## Pleurotus ostreatus PLEOSDRAFT_175713 (NADH dehydrogenase [ubiquinone] 1 alpha subcomplex subunit 11)

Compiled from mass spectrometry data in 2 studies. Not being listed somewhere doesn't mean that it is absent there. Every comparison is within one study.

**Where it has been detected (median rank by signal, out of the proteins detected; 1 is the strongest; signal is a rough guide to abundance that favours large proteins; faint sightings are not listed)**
- cultured cells | rank 1700 of 3900 (1 study)

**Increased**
- xylose only vs glucose only as carbon source, in Pleurotus ostreatus mycelium grown in submerged culture: 3.1x (n=2)
- 70% glucose/30% xylose vs glucose only as carbon source, in Pleurotus ostreatus mycelium grown in submerged culture: 2.1x (n=2)
- 30% glucose/70% xylose vs glucose only as carbon source, in Pleurotus ostreatus mycelium grown in submerged culture: 1.6x (n=2)